## Metabolites of mouse small intestinal epithelial cells from Dars2-floxed control mice after tamoxifen

Epithelial cells were released from the small intestine of adult mice with floxed Dars2 alleles but no Villin-CreERT2 transgene, using sequential dithiothreitol and EDTA incubations. These mice received five daily tamoxifen injections like their knockout littermates, so Dars2 stays intact, and cells were collected 8 days after the last dose. Polar metabolites were extracted in cold methanol–acetonitrile–water and measured by HILIC Orbitrap LC-MS.

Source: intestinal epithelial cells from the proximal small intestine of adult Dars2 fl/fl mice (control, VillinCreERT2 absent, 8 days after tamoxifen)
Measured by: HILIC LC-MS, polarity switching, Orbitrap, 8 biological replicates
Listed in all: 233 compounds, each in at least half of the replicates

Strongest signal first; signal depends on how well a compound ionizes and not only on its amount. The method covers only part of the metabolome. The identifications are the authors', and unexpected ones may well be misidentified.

1. Betaine
2. Choline
3. Creatine
4. Phosphocholine
5. Proline
6. Glycerophosphocholine
7. Adenosine
8. Taurine
9. Nicotinamide
10. Leucine
11. CAR 2:0
12. Acetylcholine
13. Phenylalanine
14. CAR 3:0
15. Glutamic acid
16. Malic acid
17. Valine
18. Methionine
19. Pyroglutamic acid
20. Citric acid
21. Arginine
22. Isoleucine
23. AMP
24. Uric acid
25. Aspartic acid
26. Hypoxanthine
27. Histidine
28. Tyrosine
29. Lactic acid
30. GABA
31. Glutamine
32. Glyceric acid
33. Xanthine
34. Glutathione
35. Lysine
36. Threonine
37. Guanosine
38. Alanine
39. Tryptophan
40. Adenine
41. 4-Guanidinobutanoic acid
42. Trigonelline
43. Cholic acid
44. Glutarylglycine
45. N-Acetylglutamic acid
46. Dimethylarginine
47. N-Acetylserine
48. Creatinine
49. Glycerol 2-phosphate
50. CAR 4:0;OH
51. 1-Methylnicotinamide
52. Thiamine
53. Pantothenic acid
54. Phosphoethanolamine
55. CAR 16:0
56. NAD+
57. 2-Hydroxyglutaric acid
58. Citrulline
59. Inosine
60. Carbamoyl phosphate
61. CAR 4:0
62. N-Acetylhexosamine
63. Guanine
64. Asparagine
65. CDP-choline
66. CAR 5:0
67. Fumaric acid
68. CAR 14:0
69. Cytidine
70. Uracil
71. Pipecolic acid
72. Succinic acid
73. CAR 5:0;OH
74. Allantoin
75. Glycerol 3-phosphate
76. Hypotaurine
77. CAR 18:2
78. GMP
79. N-alpha-Acetyllysine
80. Xanthosine
81. Glycerol
82. Glutathione disulfide
83. Succinyladenosine
84. N-Acetylneuraminic acid
85. Inositol
86. Deoxycholic acid
87. Lys-Val
88. CAR 4:0;DC
89. Glycine
90. Serine
91. N6,N6,N6-Trimethyllysine
92. Thiamine monophosphate
93. UMP
94. Cytosine
95. Aconitic acid
96. S-Adenosylmethionine
97. CAR 18:1
98. Guanidoacetic acid
99. 1-Methylhistidine
100. Cysteic acid
101. N-Acetylcysteine
102. Uridine
103. ADP
104. FAD
105. CAR 16:2
106. S-Adenosylhomocysteine
107. N-Acetylaspartic acid
108. Pentitol
109. MG 14:0
110. gamma-Glutamylcysteine
111. CAR 18:0
112. Palmitoylethanolamide
113. UDP-N-acetylglucosamine
114. Trimethylamine N-oxide
115. Orotidine
116. IMP
117. Pyruvic acid
118. UDP-glucose
119. beta-Alanine
120. CAR 6:0;OH
121. 3-Methylhistidine
122. Homoarginine
123. Hexosamine phosphate
124. Dihydrouracil
125. Pentose phosphate
126. Hexose phosphate
127. CMP
128. Aminoadipic acid
129. 2-Oxoglutaric acid
130. CAR 16:1
131. N-Acetylasparagine
132. Ornithine
133. Malonic acid
134. N-Acetylmethionine
135. ADP-ribose
136. Cyclic ADP-ribose
137. CAR 14:1
138. Raffinose
139. Kynurenine
140. CAR 6:0
141. CAR 20:4
142. CDP-ethanolamine
143. CAR 12:0
144. N-Acetylhexosamine phosphate
145. UDP-glucuronic acid
146. Orotic acid
147. MG 18:1
148. GDP-fucose
149. Biotin
150. Mevalonate 5-pyrophosphate
151. CAR 5:0;DC
152. Thiamine pyrophosphate
153. N-Acetylhistidine
154. Xanthosine monophosphate
155. Deoxycytidine
156. ATP
157. Methionine sulfoxide
158. Ophthalmic acid
159. Dihydrobiopterin
160. 4-Hydroxyproline
161. CMP-N-acetylneuraminic acid
162. N-Acetylputrescine
163. Riboflavin
164. CAR 14:0;OH
165. 4-Hydroxyphenyllactic acid
166. Sarcosine
167. Glycylglycine
168. Lys-Leu
169. Deoxyadenosine
170. Homocitrulline
171. Hippuric acid
172. Anserine
173. Cinnamic acid
174. N-Acetylglutamine
175. Mevalonic acid
176. NADH
177. Sedoheptulose 7-phosphate
178. N-Formylmethionine
179. Lysyl-proline
180. Argininosuccinic acid
181. Glycocholic acid
182. Phosphocreatine
183. cAMP
184. GDP
185. Cyclic CMP
186. Targinine
187. Pyridoxine
188. Stachyose
189. O-Succinylhomoserine
190. UDP
191. CAR 8:0
192. 3-Sulfinoalanine
193. 5-Formamidoimidazole-4-carboxamide ribotide
194. CAR 20:3
195. CAR 8:0;OH
196. CAR 20:2
197. CAR 14:1;OH
198. Adenylosuccinic acid
199. Dihydroxyacetone phosphate
200. Indoxyl sulfate
201. Ureidopropionic acid
202. CAR 18:1;OH
203. CAR 10:0
204. CAR 16:0;OH
205. CAR 20:1
206. AICAR
207. CAR 18:0;OH
208. dTMP
209. Cystathionine
210. CAR 12:0;OH
211. CAR 10:0;OH
212. CAR 16:1;OH [found in 7 of 8]
213. S-(2-Succinyl)cysteine
214. S-Methylcysteine
215. CAR 20:2;OH
216. Phosphoenolpyruvic acid [found in 7 of 8]
217. Nicotinamide hypoxanthine dinucleotide
218. Succinylglutathione
219. Dihydroorotic acid
220. 5-Aminoimidazole ribotide
221. N-Carbamoylaspartic acid
222. Acetyl-CoA [found in 4 of 8]
223. CAR 22:2 [found in 7 of 8]
224. CAR 20:0
225. N-Acetylaspartylglutamic acid
226. CAR 20:1;OH [found in 7 of 8]
227. S-Lactoylglutathione
228. Glyceraldehyde 3-phosphate
229. CAR 22:3 [found in 7 of 8]
230. CAR 22:1;OH [found in 6 of 8]
231. Carnosine
232. CAR 20:0;OH [found in 6 of 8]
233. CAR 22:0;OH [found in 4 of 8]

Betaine, choline, creatine and phosphocholine lead the list, consistent with the high choline and osmolyte content of intestinal epithelium. Plant oligosaccharides such as raffinose and stachyose probably come from the chow diet rather than from host metabolism.